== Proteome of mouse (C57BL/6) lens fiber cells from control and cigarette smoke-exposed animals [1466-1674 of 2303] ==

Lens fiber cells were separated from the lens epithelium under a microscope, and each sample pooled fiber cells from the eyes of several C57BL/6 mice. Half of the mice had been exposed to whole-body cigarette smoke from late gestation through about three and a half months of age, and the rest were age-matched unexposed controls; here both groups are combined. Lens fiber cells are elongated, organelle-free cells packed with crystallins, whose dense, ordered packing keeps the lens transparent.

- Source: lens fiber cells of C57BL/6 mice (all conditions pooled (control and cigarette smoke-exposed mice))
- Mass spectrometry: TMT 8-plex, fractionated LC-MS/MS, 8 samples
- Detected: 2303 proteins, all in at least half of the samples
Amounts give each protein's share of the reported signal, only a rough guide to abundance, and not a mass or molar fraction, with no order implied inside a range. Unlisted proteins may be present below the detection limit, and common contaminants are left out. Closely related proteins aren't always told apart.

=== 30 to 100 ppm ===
192; RIKEN cDNA 2410002F23 gene (2410002F23Rik); Protein ABHD14B (Abhd14b); Medium-chain specific acyl-CoA dehydrogenase, mitochondrial (Acadm); Acyl-coenzyme A thioesterase 6 (Acot6); Cytosolic acyl coenzyme A thioester hydrolase (Acot7); Disintegrin and metalloproteinase domain-containing protein 9 (Adam9); ADP-ribosylhydrolase ARH3 (Adprs); Proteasomal ubiquitin receptor ADRM1 (Adrm1b); AH receptor-interacting protein (Aip); Aldehyde dehydrogenase family 16 member A1 (Aldh16a1); DCC-interacting protein 13-alpha (Appl1); Rho guanine nucleotide exchange factor 17 (Arhgef17); ADP-ribosylation factor-like protein 5A (Arl5a); ADP-ribosylation factor-like protein 6 (Arl6); Armadillo repeat-containing protein 6 (Armc6); Arpin (Arpin); Sodium/potassium-transporting ATPase subunit beta-1 (Atp1b1); V-type proton ATPase subunit F (Atp6v1f); Lactosylceramide 1,3-N-acetyl-beta-D-glucosaminyltransferase (B3gnt5); BRISC and BRCA1-A complex member 1 (Babam1); BH3-interacting domain death agonist (Bid); Protein BRICK1 (Brk1); Calpain-7 (Capn7); Histone-arginine methyltransferase CARM1 (Carm1).
Coiled-coil and C2 domain-containing protein 1B (Cc2d1b); Cyclin-Y (Ccny); CDC23 (Cell division cycle 23, yeast, homolog), isoform CRA_c (Cdc23); Hsp90 co-chaperone Cdc37 (Cdc37); Centromere protein V (Cenpv); Ceramide kinase (Cerk); Cilia- and flagella-associated protein 36 (Cfap36); CDGSH iron-sulfur domain-containing protein 1 (Cisd1); CAP-Gly domain-containing linker protein 2 (Clip2); ATP-dependent Clp protease proteolytic subunit, mitochondrial (Clpp); Catechol O-methyltransferase (Comt); 5-demethoxyubiquinone hydroxylase, mitochondrial (Coq7); Cytochrome c oxidase subunit 6B1 (Cox6b1); Ceruloplasmin (Cp); Carnitine O-palmitoyltransferase 1, liver isoform (Cpt1a); Protein cereblon (Crbn); Crk-like protein (Crkl); Rootletin (Crocc); Peroxisomal carnitine O-octanoyltransferase (Crot); Casein kinase I isoform alpha (Csnk1a1); Casein kinase II subunit alpha' (Csnk2a2); Dolichyl-diphosphooligosaccharide--protein glycosyltransferase subunit DAD1 (Dad1); dCTP pyrophosphatase 1 (Dctpp1); DEAD (Asp-Glu-Ala-Asp) box polypeptide 5 (Ddx5); Derlin-1 (Derl1).
Trans-1,2-dihydrobenzene-1,2-diol dehydrogenase (Dhdh); ATP-dependent RNA helicase DHX15 (Dhx15); ATP-dependent RNA helicase DHX29 (Dhx29); Dedicator of cytokinesis protein 5 (Dock5); Diphthine methyl ester synthase (Dph5); D-aminoacyl-tRNA deacylase 2 (Dtd2); Enoyl-CoA delta isomerase 1, mitochondrial (Eci1); Early endosome antigen 1 (Eea1); EEF1A lysine methyltransferase 1 (Eef1akmt1); Endonuclease/exonuclease/phosphatase family domain-containing protein 1 (Eepd1); Translation initiation factor eIF2B subunit epsilon (Eif2b5); Elongator complex protein 1 (Elp1); ER membrane protein complex subunit 8 (Emc8); EPM2A-interacting protein 1 (Epm2aip1); Epidermal growth factor receptor substrate 15 (Eps15); Exocyst complex component 1 (Exoc1); Exocyst complex component 4 (Exoc4); FAS-associated factor 1 (Faf1); Protein FAM114A2 (Fam114a2); Constitutive coactivator of PPAR-gamma-like protein 2 (Fam120c); Redox-regulatory protein FAM213A (Fam213a); Protein FAM98B (Fam98b); Fibroblast growth factor 12 (Fgf12); Mitochondrial fission 1 protein (Fis1); Formin-like protein 2 (Fmnl2).
RNA-binding protein FXR1 (Fxr1); FYVE and coiled-coil domain-containing protein 1 (Fyco1); Glutamine amidotransferase-like class 1 domain-containing protein 1 (Gatd1); GDP-D-glucose phosphorylase 1 (Gdpgp1); Gap junction alpha-3 protein (Gja3); Predicted gene 11214 (Gm11214); GDP-mannose 4,6 dehydratase (Gmds); GMP reductase 1 (Gmpr); Guanine nucleotide-binding protein G(i) subunit alpha-3 (Gnai3); Guanine nucleotide-binding protein G(q) subunit alpha (Gnaq); Glucosamine-6-phosphate deaminase 1 (Gnpda1); Glutathione S-transferase Mu 4 (Gstm4); General transcription factor II-I (Gtf2i); PTB domain-containing engulfment adapter protein 1 (Gulp1); Glycogen [starch] synthase, muscle (Gys1); Histone H1.4 (H1-4); Histone H2A type 1-E (H2ac8); Histone H2A.Z (H2az1); 5'-deoxynucleotidase HDDC2 (Hddc2); Hepatoma-derived growth factor-related protein 2 (Hdgfl2); 3-hydroxyisobutyrate dehydrogenase, mitochondrial (Hibadh); Hydroxymethylglutaryl-CoA lyase, mitochondrial (Hmgcl); Heterochromatin protein 1-binding protein 3 (Hp1bp3); Very-long-chain 3-oxoacyl-CoA reductase (Hsd17b12); (3R)-3-hydroxyacyl-CoA dehydrogenase (Hsd17b8).
Heat shock 70 kDa protein 14 (Hspa14); Heat shock protein beta-6 (Hspb6); Inhibitor of nuclear factor kappa-B kinase subunit beta (Ikbkb); Inosine-5'-monophosphate dehydrogenase (Impdh1); Integrin alpha-6 (Itga6); Integrin beta-1 (Itgb1); Junction plakoglobin (Jup); Kinesin-like protein KIF1C (Kif1c); Kinesin heavy chain isoform 5C (Kif5c); Kelch domain containing 3, isoform CRA_a (Klhdc3); Kelch-like protein 35 (Klhl35); EKC/KEOPS complex subunit Lage3 (Lage3); Lamin-B2 (Lmnb2); Leucine rich repeat containing 57 (Lrrc57); Lysophospholipase-like protein 1 (Lyplal1); Core histone macro-H2A.1 (Macroh2a1); Mitogen-activated protein kinase kinase kinase kinase 4 (Map4k4); Non-specific serine/threonine protein kinase (Mark3); Methylated-DNA--protein-cysteine methyltransferase (Mgmt); E3 ubiquitin-protein ligase makorin-2 (Mkrn2); Large ribosomal subunit protein mL37 (Mrpl37); Mitochondrial carrier homolog 2 (Mtch2); Mevalonate kinase (Mvk); Matrix-remodeling-associated protein 7 (Mxra7); MYG1 exonuclease (Myg1).
Unconventional myosin-Ie (Myo1e); Myosin Vb, isoform CRA_a (Myo5b); Nucleus accumbens-associated protein 2 (Nacc2); N-acyl-phosphatidylethanolamine-hydrolyzing phospholipase D (Napepld); NADH dehydrogenase [ubiquinone] 1 alpha subcomplex assembly factor 3 (Ndufaf3); NADH dehydrogenase [ubiquinone] 1 subunit C2 (Ndufc2); NADH-ubiquinone oxidoreductase 75 kDa subunit, mitochondrial (Ndufs1); NHS actin-remodeling regulator (Nhs); Nicolin-1 (Nicn1); Nucleoside diphosphate kinase 3 (Nme3); Ribosyldihydronicotinamide dehydrogenase [quinone] (Nqo2); Nuclear receptor-binding protein (Nrbp1); Nuclear receptor-binding protein 2 (Nrbp2); Peroxisomal coenzyme A diphosphatase NUDT7 (Nudt7); Opioid growth factor receptor (Ogfr); Platelet-activating factor acetylhydrolase IB subunit alpha2 (Pafah1b2); Protein PBDC1 (Pbdc1); Phosducin-like protein 3 (Pdcl3); Pyridoxal kinase (Pdxk); Pyroglutamyl-peptidase 1 (Pgpep1); Prohibitin-2 (Phb2); Platelet-activating factor acetylhydrolase (Pla2g7); Pleckstrin homology domain-containing family G member 5 (Plekhg5); Proteolipid protein 2 (Plp2); Patatin-like phospholipase domain-containing protein 2 (Pnpla2).
Serine/threonine-protein phosphatase 2A catalytic subunit alpha isoform (Ppp2ca); Serine/threonine-protein phosphatase 4 catalytic subunit (Ppp4c); Thioredoxin-dependent peroxide reductase, mitochondrial (Prdx3); Protein PRRC1 (Prrc1); Prostamide/prostaglandin F synthase (Prxl2b); 26S proteasome non-ATPase regulatory subunit 10 (Psmd10); Proteasome activator complex subunit 3 (Psme3); Focal adhesion kinase 1 (Ptk2); Uncharacterized protein CXorf38 homolog (Q8C5K5); Glutamine-rich protein 1 (Qrich1); Rho-related GTP-binding protein RhoG (Rhog); E3 ubiquitin-protein ligase RNF123 (Rnf123); E3 ubiquitin-protein ligase RNF180 (Rnf180); Rho-associated protein kinase 1 (Rock1); Ribosomal protein eL22-like 1 (Rpl22l1); Dolichyl-diphosphooligosaccharide--protein glycosyltransferase subunit 1 (Rpn1); Ribosomal protein S6 kinase beta-1 (Rps6kb1); RNA 3'-terminal phosphate cyclase (RtcA); RUN and FYVE domain-containing protein 1 (Rufy1); Sterol carrier protein 2 (Scp2); Protein scribble homolog (Scrib); Septin 11, isoform CRA_b (Sept11); Serpin H1 (Serpinh1); Sideroflexin-1 (Sfxn1); Solute carrier family 25 member 48 (Slc25a48).
STE20-like serine/threonine-protein kinase (Slk); Structural maintenance of chromosomes protein 1A (Smc1a); Histone-lysine N-methyltransferase SMYD3 (Smyd3); Protein-lysine N-trimethyltransferase SMYD5 (Smyd5); Beta-1-syntrophin (Sntb1); Sorting nexin-12 (Snx12); Sorting nexin-27 (Snx27); Sorting nexin-3 (Snx3); Signal recognition particle subunit SRP68 (Srp68); Serine/arginine-rich-splicing factor 1 (Srsf1); Serine/arginine-rich-splicing factor 4 (Srsf4); Sushi domain-containing protein 2 (Susd2); Transmembrane protein 11, mitochondrial (Tmem11); Thioredoxin-related transmembrane protein 1 (Tmx1); TOM1-like protein 1 (Tom1l1); Tumor necrosis factor receptor type 1-associated DEATH domain protein (Tradd); TRAF-type zinc finger domain-containing protein 1 (Trafd1); Trafficking protein particle complex subunit 6B (Trappc6b); Tripartite motif-containing protein 26 (Trim26); Pre-rRNA-processing protein TSR2 homolog (Tsr2); Thiosulfate sulfurtransferase (Tst); Tubulin beta-2B chain (Tubb2b); SUMO-activating enzyme subunit 2 (Uba2); Ubiquitin-conjugating enzyme E2 variant 2 (Ube2v2); Ubiquitin domain-containing protein UBFD1 (Ubfd1).
Ubiquitin carboxyl-terminal hydrolase 47 (Usp47); Vesicle-associated membrane protein, associated protein B and C (Vapb); Visinin-like protein 1 (Vsnl1); Vacuolar protein sorting-associated protein VTA1 homolog (Vta1); Vesicle transport through interaction with t-SNAREs homolog 1B (Vti1b); WASH complex subunit 5 (Washc5); Bromodomain and WD repeat domain containing 2, isoform CRA_a (Wdr11); Exportin-T (Xpot); Xylulose kinase (Xylb).